# atpA, ATP synthase subunit alpha, Rhizobium favelukesii

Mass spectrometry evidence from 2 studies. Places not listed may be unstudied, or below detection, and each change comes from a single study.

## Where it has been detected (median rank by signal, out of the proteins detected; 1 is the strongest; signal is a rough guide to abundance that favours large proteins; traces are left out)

* cultured cells [rank 8 of 3300 (1 study)]

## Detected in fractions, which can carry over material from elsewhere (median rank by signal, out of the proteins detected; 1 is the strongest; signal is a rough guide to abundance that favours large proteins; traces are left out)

* cultured cells, membranes [rank 2 of 2800 (1 study)]
* cultured cells, cytosol [rank 40 of 1800 (1 study)]